**Proteome of human naive B cells from healthy donors after CD40L and IL-21 stimulation (rows 1–365 of 4753)**

Naive B cells were sorted from the peripheral blood of healthy donors who do not carry a TACI (TNFRSF13B) mutation. The cells were cultured for 24 hours with recombinant CD40 ligand plus interleukin-21, a combination that mimics the help a T cell gives a B cell during an immune response. These cells served as the reference group in a study of B cells from people with common variable immunodeficiency who carry the C104R mutation in TACI.

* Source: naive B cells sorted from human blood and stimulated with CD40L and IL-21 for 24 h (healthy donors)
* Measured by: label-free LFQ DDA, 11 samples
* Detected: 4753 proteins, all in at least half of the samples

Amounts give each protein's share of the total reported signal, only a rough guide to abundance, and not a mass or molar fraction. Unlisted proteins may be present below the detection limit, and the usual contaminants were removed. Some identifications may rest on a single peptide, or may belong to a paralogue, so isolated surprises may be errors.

Actin, cytoplasmic 2 (ACTG1): 5.7%; HIST1H4A: 2.3%; HIST1H2AJ: 2%; H3F3B: 1.7%; HIST1H2BC: 1.6%; Elongation factor 1-alpha 1 (EEF1A1/EEF1A1P5): 1.5%; Myosin-9 (MYH9): 1.1%; HIST1H1D: 1.1%; Plastin-2 (LCP1): 0.97%; Heat shock protein HSP 90-beta (HSP90AB1): 0.9%; Vimentin (VIM): 0.82%; 14-3-3 protein zeta/delta (YWHAZ): 0.75%; Alpha-enolase (ENO1): 0.74%; Coronin-1A (CORO1A): 0.72%; Annexin A6 (ANXA6): 0.7%; Glyceraldehyde-3-phosphate dehydrogenase (GAPDH): 0.69%; Heat shock cognate 71 kDa protein (HSPA8): 0.68%; Cofilin-1 (CFL1): 0.68%; Heterogeneous nuclear ribonucleoproteins A2/B1 (HNRNPA2B1): 0.6%; Filamin-A (FLNA): 0.57%; Peptidyl-prolyl cis-trans isomerase A (PPIA): 0.53%; Profilin-1 (PFN1): 0.52%.
Moesin (MSN): 0.51%; High mobility group protein B1 (HMGB1/HMGB1P1): 0.47%; Elongation factor 2 (EEF2): 0.46%; Pyruvate kinase PKM (PKM): 0.46%; Talin-1 (TLN1): 0.44%; Triosephosphate isomerase (TPI1): 0.44%; Ubiquitin-ribosomal protein eS31 fusion protein (RPS27A): 0.42%; Phosphoglycerate kinase 1 (PGK1): 0.42%; Nucleolin (NCL): 0.41%; Poly [ADP-ribose] polymerase 1 (PARP1): 0.4%; Lamin-B1 (LMNB1): 0.39%; HIST1H1B: 0.39%; Fructose-bisphosphate aldolase A (ALDOA): 0.38%; 60 kDa heat shock protein, mitochondrial (HSPD1): 0.38%; Heterogeneous nuclear ribonucleoprotein U (HNRNPU): 0.37%; Heterogeneous nuclear ribonucleoprotein K (HNRNPK): 0.36%; Peroxiredoxin-1 (PRDX1): 0.36%; Adenylyl cyclase-associated protein 1 (CAP1): 0.36%; Transgelin-2 (TAGLN2): 0.34%; Rho GDP-dissociation inhibitor 2 (ARHGDIB): 0.33%; ATP5B: 0.33%; Nucleophosmin (NPM1): 0.32%.
Tubulin beta-4B chain (TUBB4B): 0.31%; Heterogeneous nuclear ribonucleoprotein A1 (HNRNPA1/HNRNPA1L2): 0.31%; Tubulin alpha-1B chain (TUBA1B): 0.3%; ATP5A1: 0.3%; Leukotriene A-4 hydrolase (LTA4H): 0.3%; Tropomyosin alpha-3 chain (TPM3): 0.29%; Thymosin beta-4 (TMSB4X): 0.27%; Heat shock protein HSP 90-alpha (HSP90AA1): 0.27%; Heterogeneous nuclear ribonucleoprotein A3 (HNRNPA3): 0.26%; Plectin (PLEC): 0.26%; Rab GDP dissociation inhibitor beta (GDI2): 0.26%; Hemoglobin subunit alpha (HBA1): 0.26%; Tyrosine-protein phosphatase non-receptor type 6 (PTPN6): 0.25%; Heterogeneous nuclear ribonucleoproteins C1/C2 (HNRNPC): 0.24%; Actin, alpha cardiac muscle 1 (ACTC1/ACTA1): 0.24%; HLA class I histocompatibility antigen, A alpha chain (HLA-A): 0.24%; Stress-70 protein, mitochondrial (HSPA9): 0.23%; Transitional endoplasmic reticulum ATPase (VCP): 0.23%; X-ray repair cross-complementing protein 5 (XRCC5): 0.23%; Heterogeneous nuclear ribonucleoprotein M (HNRNPM): 0.22%; Transketolase (TKT): 0.21%; Beta-2-microglobulin (B2M): 0.21%.
Protein disulfide-isomerase A3 (PDIA3): 0.21%; DNA-dependent protein kinase catalytic subunit (PRKDC): 0.21%; Small ribosomal subunit protein eS4, X isoform (RPS4X): 0.21%; Ras-related C3 botulinum toxin substrate 2 (RAC2): 0.21%; X-ray repair cross-complementing protein 6 (XRCC6): 0.2%; Clathrin heavy chain 1 (CLTC): 0.2%; Receptor-type tyrosine-protein phosphatase C (PTPRC): 0.2%; Malate dehydrogenase, mitochondrial (MDH2): 0.19%; Ezrin (EZR): 0.19%; Spectrin alpha chain, non-erythrocytic 1 (SPTAN1): 0.19%; Heterogeneous nuclear ribonucleoprotein D0 (HNRNPD): 0.19%; HIST2H3PS2: 0.19%; Ubiquitin-like modifier-activating enzyme 1 (UBA1): 0.19%; Splicing factor, proline- and glutamine-rich (SFPQ): 0.19%; Ubiquitin-conjugating enzyme E2 variant 1 (UBE2V1): 0.18%; H2AFY: 0.18%; Actin-related protein 3 (ACTR3): 0.18%; HLA class II histocompatibility antigen, DRB1 beta chain (HLA-DRB1): 0.18%; Transaldolase (TALDO1): 0.18%; T-complex protein 1 subunit alpha (TCP1): 0.18%; Large ribosomal subunit protein uL3 (RPL3): 0.17%; Ras GTPase-activating-like protein IQGAP1 (IQGAP1): 0.17%.
14-3-3 protein beta/alpha (YWHAB): 0.17%; HLA class I histocompatibility antigen, B alpha chain (HLA-B): 0.17%; Heterogeneous nuclear ribonucleoprotein H (HNRNPH1): 0.17%; Protein SET (SET): 0.17%; HIST2H2BE: 0.17%; Heterogeneous nuclear ribonucleoprotein L (HNRNPL): 0.17%; Proteasome activator complex subunit 1 (PSME1): 0.16%; L-lactate dehydrogenase A chain (LDHA): 0.16%; Calreticulin (CALR): 0.16%; GTP-binding nuclear protein Ran (RAN): 0.15%; Myosin light polypeptide 6 (MYL6): 0.15%; Endoplasmic reticulum chaperone BiP (HSPA5): 0.15%; Large ribosomal subunit protein uL4 (RPL4): 0.15%; Alpha-actinin-4 (ACTN4): 0.15%; Eukaryotic initiation factor 4A-I (EIF4A1): 0.15%; Hematopoietic lineage cell-specific protein (HCLS1): 0.15%; Malate dehydrogenase, cytoplasmic (MDH1): 0.15%; DNA repair nuclease/redox regulator APEX1 (APEX1): 0.14%; ATP-dependent RNA helicase A (DHX9): 0.14%; Large ribosomal subunit protein eL6 (RPL6): 0.14%; Small ribosomal subunit protein eS8 (RPS8): 0.14%; Phosphoglycerate mutase 1 (PGAM1): 0.14%.
Endoplasmin (HSP90B1): 0.14%; Parkinson disease protein 7 (PARK7): 0.14%; Probable ATP-dependent RNA helicase DDX5 (DDX5): 0.14%; H2AFZ: 0.14%; Interleukin enhancer-binding factor 3 (ILF3): 0.14%; T-complex protein 1 subunit theta (CCT8): 0.14%; Lymphocyte-specific protein 1 (LSP1): 0.14%; Actin-related protein 2/3 complex subunit 2 (ARPC2): 0.14%; T-complex protein 1 subunit epsilon (CCT5): 0.14%; T-cell leukemia/lymphoma protein 1A (TCL1A): 0.14%; Large ribosomal subunit protein eL8 (RPL7A): 0.14%; T-complex protein 1 subunit beta (CCT2): 0.14%; Poly(rC)-binding protein 1 (PCBP1): 0.14%; Lamin-B2 (LMNB2): 0.14%; Small ribosomal subunit protein eS12 (RPS12): 0.13%; Small ribosomal subunit protein uS2 (RPSA): 0.13%; TMPO: 0.13%; GNB2L1: 0.13%; Elongation factor Tu, mitochondrial (TUFM): 0.13%; Aconitate hydratase, mitochondrial (ACO2): 0.13%; Matrin-3 (MATR3): 0.13%; Small ribosomal subunit protein eS1 (RPS3A): 0.13%.
Actin-related protein 2 (ACTR2): 0.13%; F-actin-capping protein subunit beta (CAPZB): 0.13%; Fc receptor-like protein 3 (FCRL3): 0.13%, detected in 9 of 11; Non-POU domain-containing octamer-binding protein (NONO): 0.12%; Immunoglobulin heavy constant gamma 1 (IGHG1): 0.12%; Spectrin beta chain, non-erythrocytic 1 (SPTBN1): 0.12%; WD repeat-containing protein 1 (WDR1): 0.12%; Neutral alpha-glucosidase AB (GANAB): 0.12%; Exportin-2 (CSE1L): 0.12%; Chloride intracellular channel protein 1 (CLIC1): 0.12%; High mobility group protein B2 (HMGB2): 0.12%; Catalase (CAT): 0.12%; Eukaryotic translation initiation factor 5A-1 (EIF5A/EIF5AL1/EIF5A2): 0.12%; Nuclear mitotic apparatus protein 1 (NUMA1): 0.12%; Spliceosome RNA helicase DDX39B (DDX39B): 0.12%; Neuroblast differentiation-associated protein AHNAK (AHNAK): 0.12%; HLA class II histocompatibility antigen, DR alpha chain (HLA-DRA): 0.12%; Acidic leucine-rich nuclear phosphoprotein 32 family member A (ANP32A): 0.12%; Stress-induced-phosphoprotein 1 (STIP1): 0.12%; Small ribosomal subunit protein uS5 (RPS2): 0.12%; Heterogeneous nuclear ribonucleoprotein A0 (HNRNPA0): 0.11%; Heterochromatin protein 1-binding protein 3 (HP1BP3): 0.11%.
Small ribosomal subunit protein uS17 (RPS11): 0.11%; Large ribosomal subunit protein uL1 (RPL10A): 0.11%; Heterogeneous nuclear ribonucleoprotein R (HNRNPR): 0.11%; Large ribosomal subunit protein uL30 (RPL7): 0.11%; Phosphatidylethanolamine-binding protein 1 (PEBP1): 0.11%; Guanine nucleotide-binding protein G(i) subunit alpha-2 (GNAI2): 0.11%; Heterogeneous nuclear ribonucleoprotein U-like protein 2 (HNRNPUL2): 0.11%; Tubulin beta chain (TUBB): 0.11%; Bifunctional purine biosynthesis protein ATIC (ATIC): 0.1%; Small ribosomal subunit protein uS3 (RPS3): 0.1%; Nucleoside diphosphate kinase B (NME2/NME1/NME2P1): 0.1%; Superoxide dismutase [Cu-Zn] (SOD1): 0.1%; Polypyrimidine tract-binding protein 1 (PTBP1): 0.1%; T-complex protein 1 subunit zeta (CCT6A): 0.1%; Calmodulin-2 (CALM2/CALM1): 0.1%; L-lactate dehydrogenase B chain (LDHB): 0.1%; Glutamate dehydrogenase 1, mitochondrial (GLUD1/GLUD2): 0.1%; RNA-binding motif protein, X chromosome (RBMX): 0.098%; Nucleolar protein 56 (NOP56): 0.098%; Cytosolic non-specific dipeptidase (CNDP2): 0.098%; Probable ATP-dependent RNA helicase DDX17 (DDX17): 0.098%; Switch-associated protein 70 (SWAP70): 0.096%.
Polyadenylate-binding protein 1 (PABPC1/PABPC3): 0.096%; ADP/ATP translocase 3 (SLC25A6): 0.096%; T-complex protein 1 subunit eta (CCT7): 0.096%; Glucose-6-phosphate isomerase (GPI): 0.095%; Calnexin (CANX): 0.094%; Elongation factor 1-gamma (EEF1G): 0.094%; Large ribosomal subunit protein P2 (RPLP2): 0.094%; Elongation factor 1-delta (EEF1D): 0.094%; Large ribosomal subunit protein uL16 (RPL10): 0.094%; Serpin B9 (SERPINB9): 0.094%; Small ribosomal subunit protein uS11 (RPS14): 0.093%; ATP-dependent RNA helicase DDX1 (DDX1): 0.093%; Importin subunit beta-1 (KPNB1): 0.092%; 14-3-3 protein epsilon (YWHAE): 0.091%; Cell division control protein 42 homolog (CDC42): 0.09%; Proteasome activator complex subunit 2 (PSME2): 0.09%; Gamma-interferon-inducible protein 16 (IFI16): 0.09%; Immunoglobulin heavy constant mu (IGHM): 0.09%; Annexin A2 (ANXA2/ANXA2P2): 0.089%; Heterogeneous nuclear ribonucleoprotein F (HNRNPF): 0.089%; Citrate synthase, mitochondrial (CS): 0.089%; Ubiquitin-conjugating enzyme E2 N (UBE2N): 0.088%.
Small ribosomal subunit protein uS4 (RPS9): 0.088%; LRMP: 0.088%; Large ribosomal subunit protein eL20 (RPL18A): 0.088%; Brain acid soluble protein 1 (BASP1): 0.087%; Glutathione S-transferase P (GSTP1): 0.087%; Aldo-keto reductase family 1 member B1 (AKR1B1): 0.087%; Large ribosomal subunit protein eL13 (RPL13): 0.086%; rRNA 2'-O-methyltransferase fibrillarin (FBL): 0.086%; Large ribosomal subunit protein uL18 (RPL5): 0.086%; Small ribosomal subunit protein eS6 (RPS6): 0.086%; T-complex protein 1 subunit gamma (CCT3): 0.085%; Large ribosomal subunit protein uL24 (RPL26): 0.085%; HIST1H1C: 0.084%; Coactosin-like protein (COTL1): 0.084%; Large ribosomal subunit protein uL23 (RPL23A): 0.084%; UV excision repair protein RAD23 homolog B (RAD23B): 0.084%; Adenosine kinase (ADK): 0.083%; Prothymosin alpha (PTMA): 0.083%; Nucleolar RNA helicase 2 (DDX21): 0.083%; F-actin-capping protein subunit alpha-1 (CAPZA1): 0.083%; Drebrin-like protein (DBNL): 0.082%; HIST1H3A: 0.081%.
Tudor domain-containing protein 7 (TDRD7): 0.08%; PHB: 0.08%; Small ribosomal subunit protein uS13 (RPS18): 0.08%; Small ribosomal subunit protein eS7 (RPS7): 0.079%; H2AFX: 0.079%; Transcription intermediary factor 1-beta (TRIM28): 0.078%; U5 small nuclear ribonucleoprotein 200 kDa helicase (SNRNP200): 0.078%; Myosin regulatory light chain 12A (MYL12A/MYL12B): 0.077%; 14-3-3 protein theta (YWHAQ): 0.077%; EH domain-containing protein 1 (EHD1): 0.077%; Growth factor receptor-bound protein 2 (GRB2): 0.076%; Large ribosomal subunit protein uL2 (RPL8): 0.075%; Large ribosomal subunit protein uL10 (RPLP0/RPLP0P6): 0.075%; T-complex protein 1 subunit delta (CCT4): 0.075%; Large ribosomal subunit protein eL15 (RPL15): 0.074%; Myotrophin (MTPN): 0.074%; Eukaryotic translation initiation factor 3 subunit A (EIF3A): 0.074%; Proliferation-associated protein 2G4 (PA2G4): 0.073%; SERPINE1 mRNA-binding protein 1 (SERBP1): 0.073%; 4-trimethylaminobutyraldehyde dehydrogenase (ALDH9A1): 0.072%; Leukocyte elastase inhibitor (SERPINB1): 0.072%; KH domain-containing, RNA-binding, signal transduction-associated protein 1 (KHDRBS1): 0.072%.
Tyrosine-protein kinase CSK (CSK): 0.072%; 3-ketodihydrosphingosine reductase (KDSR): 0.072%; Phosphopentomutase (PGM2): 0.071%; Large ribosomal subunit protein eL32 (RPL32): 0.071%; Glutathione reductase, mitochondrial (GSR): 0.071%; Macrophage-capping protein (CAPG): 0.071%; Trifunctional enzyme subunit alpha, mitochondrial (HADHA): 0.071%; Large ribosomal subunit protein uL22 (RPL17): 0.07%; Small ribosomal subunit protein eS19 (RPS19): 0.07%; Glucosidase 2 subunit beta (PRKCSH): 0.07%; Actin-related protein 2/3 complex subunit 3 (ARPC3): 0.07%; Pre-mRNA-processing-splicing factor 8 (PRPF8): 0.07%; Large ribosomal subunit protein eL27 (RPL27): 0.07%; Peroxiredoxin-6 (PRDX6): 0.069%; Large ribosomal subunit protein uL11 (RPL12): 0.069%; Serine/threonine-protein phosphatase PP1-alpha catalytic subunit (PPP1CA): 0.069%; Large ribosomal subunit protein eL18 (RPL18): 0.069%; Adenosylhomocysteinase (AHCY): 0.069%; Cytoplasmic dynein 1 heavy chain 1 (DYNC1H1): 0.069%; Serine/arginine-rich splicing factor 1 (SRSF1): 0.069%; Testin (TES): 0.068%; Inosine-5'-monophosphate dehydrogenase 2 (IMPDH2): 0.068%.
MOB-like protein phocein (MOB4): 0.068%; Sorting nexin-2 (SNX2): 0.067%; Transforming protein RhoA (RHOA): 0.067%; Signal transducing adapter molecule 2 (STAM2): 0.067%; Rho GDP-dissociation inhibitor 1 (ARHGDIA): 0.067%; Prohibitin-2 (PHB2): 0.067%; Cullin-associated NEDD8-dissociated protein 1 (CAND1): 0.066%; Programmed cell death 6-interacting protein (PDCD6IP): 0.066%; 4688: 0.066%; ATP-citrate synthase (ACLY): 0.066%; SUMO-conjugating enzyme UBC9 (UBE2I): 0.066%; Annexin A5 (ANXA5): 0.066%; NAD(P) transhydrogenase, mitochondrial (NNT): 0.066%; Methyl-CpG-binding protein 2 (MECP2): 0.066%; ATP-dependent 6-phosphofructokinase, liver type (PFKL): 0.066%; NHP2L1: 0.065%; Actin, cytoplasmic 1 (ACTB): 0.065%; 10 kDa heat shock protein, mitochondrial (HSPE1): 0.065%; Sarcoplasmic/endoplasmic reticulum calcium ATPase 3 (ATP2A3): 0.065%; Cystatin-B (CSTB): 0.065%; Protein disulfide-isomerase (P4HB): 0.064%; 1-phosphatidylinositol 4,5-bisphosphate phosphodiesterase gamma-2 (PLCG2): 0.064%.
Nuclear factor NF-kappa-B p105 subunit (NFKB1): 0.064%; Large ribosomal subunit protein uL5 (RPL11): 0.064%; Dual specificity mitogen-activated protein kinase kinase 1 (MAP2K1): 0.064%; Leucine-rich PPR motif-containing protein, mitochondrial (LRPPRC): 0.064%; Peptidyl-prolyl cis-trans isomerase B (PPIB): 0.063%; Heat shock 70 kDa protein 1B (HSPA1B/HSPA1A): 0.063%; 4690: 0.063%; 4689: 0.062%; Far upstream element-binding protein 1 (FUBP1): 0.062%; Large ribosomal subunit protein eL19 (RPL19): 0.062%; EPRS: 0.062%; Large ribosomal subunit protein eL30 (RPL30): 0.062%; Macrophage migration inhibitory factor (MIF): 0.062%; Rho-related GTP-binding protein RhoG (RHOG): 0.061%; Heat shock 70 kDa protein 4 (HSPA4): 0.061%; Pre-mRNA-processing factor 19 (PRPF19): 0.061%; Pro-interleukin-16 (IL16): 0.061%; Ras-related protein Rap-1b (RAP1B): 0.061%; RNA-binding protein 14 (RBM14): 0.06%; Succinate dehydrogenase [ubiquinone] flavoprotein subunit, mitochondrial (SDHA): 0.06%; Cytochrome b-c1 complex subunit 1, mitochondrial (UQCRC1): 0.06%; Splicing factor 3B subunit 3 (SF3B3): 0.059%.
Myristoylated alanine-rich C-kinase substrate (MARCKS): 0.059%; Small ribosomal subunit protein uS15 (RPS13): 0.059%; Actin-related protein 2/3 complex subunit 4 (ARPC4): 0.058%; CD44 antigen (CD44): 0.058%; Serine/arginine-rich splicing factor 3 (SRSF3): 0.058%; WARS: 0.057%; Small ribosomal subunit protein uS9 (RPS16): 0.057%; Barrier-to-autointegration factor (BANF1): 0.057%; Raftlin (RFTN1): 0.057%; PDZ and LIM domain protein 1 (PDLIM1): 0.057%; Staphylococcal nuclease domain-containing protein 1 (SND1): 0.057%; MICOS complex subunit MIC60 (IMMT): 0.057%; Glucose-6-phosphate 1-dehydrogenase (G6PD): 0.056%; Trifunctional enzyme subunit beta, mitochondrial (HADHB): 0.056%; Lupus La protein (SSB): 0.056%; HIST2H3A: 0.056%; ADP-ribosylation factor 1 (ARF1/ARF3): 0.056%; Cytochrome c (CYCS): 0.056%; Protein arginine N-methyltransferase 1 (PRMT1): 0.055%; H1FX: 0.055%; Heat shock 70 kDa protein 6 (HSPA6/HSPA7): 0.055%; Large ribosomal subunit protein eL21 (RPL21): 0.055%.
Vasodilator-stimulated phosphoprotein (VASP): 0.055%; Y-box-binding protein 1 (YBX1): 0.055%; Nucleolar protein 58 (NOP58): 0.054%; Far upstream element-binding protein 2 (KHSRP): 0.054%; Unconventional myosin-Ig (MYO1G): 0.054%; Microtubule-associated protein RP/EB family member 1 (MAPRE1): 0.054%; Small ribosomal subunit protein uS10 (RPS20): 0.054%; KARS: 0.053%; Thioredoxin (TXN): 0.053%; Cytochrome c oxidase subunit 4 isoform 1, mitochondrial (COX4I1): 0.053%; Peroxiredoxin-5, mitochondrial (PRDX5): 0.053%; Fatty acid synthase (FASN): 0.053%; Large ribosomal subunit protein eL14 (RPL14): 0.053%; Apoptosis inhibitor 5 (API5): 0.052%; Adenosine 5'-monophosphoramidase HINT1 (HINT1): 0.052%; Small ribosomal subunit protein eS10 (RPS10): 0.052%; Formin-like protein 1 (FMNL1): 0.052%; Serine hydroxymethyltransferase, mitochondrial (SHMT2): 0.052%; DARS: 0.052%; Serine/threonine-protein phosphatase 2A 65 kDa regulatory subunit A alpha isoform (PPP2R1A): 0.052%; Delta(14)-sterol reductase LBR (LBR): 0.052%; Solute carrier family 25 member 3 (SLC25A3): 0.052%.
Splicing factor 3B subunit 1 (SF3B1): 0.052%; Phosphatidylinositol 3,4,5-trisphosphate 5-phosphatase 1 (INPP5D): 0.052%; Poly(rC)-binding protein 2 (PCBP2): 0.052%; Purine nucleoside phosphorylase (PNP): 0.051%; Vinculin (VCL): 0.051%; Activated RNA polymerase II transcriptional coactivator p15 (SUB1): 0.051%; Peroxiredoxin-2 (PRDX2): 0.051%; Large ribosomal subunit protein eL29 (RPL29): 0.051%; Nucleosome assembly protein 1-like 1 (NAP1L1): 0.051%; Protein RCC2 (RCC2): 0.051%; Nucleoprotein TPR (TPR): 0.051%; High mobility group protein HMG-I/HMG-Y (HMGA1): 0.051%; Protein kinase C beta type (PRKCB): 0.051%.

Cytoplasmic actin, core and linker histones, translation elongation factors and glycolytic enzymes top the list. Leukocyte-restricted cytoskeletal regulators such as plastin-2, coronin-1A and Rho GDP-dissociation inhibitor 2 rank close behind them, as expected for lymphocytes. The cells were sorted from blood, so traces of plasma or other blood-cell proteins may persist at low levels.